Title: Os03g0793700, Cupincin, Oryza sativa

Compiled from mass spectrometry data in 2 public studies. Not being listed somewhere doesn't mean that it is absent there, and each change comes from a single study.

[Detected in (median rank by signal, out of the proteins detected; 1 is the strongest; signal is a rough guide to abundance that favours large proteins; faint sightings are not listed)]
  seed: #9 of 6000 (1 study)

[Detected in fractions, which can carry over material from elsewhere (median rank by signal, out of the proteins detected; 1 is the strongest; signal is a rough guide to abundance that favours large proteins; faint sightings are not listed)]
  mature grain, starch granules: #5 of 1200 (1 study)

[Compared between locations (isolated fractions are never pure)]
  seed vs leaf [Oryza sativa]: 94-fold higher (n=3)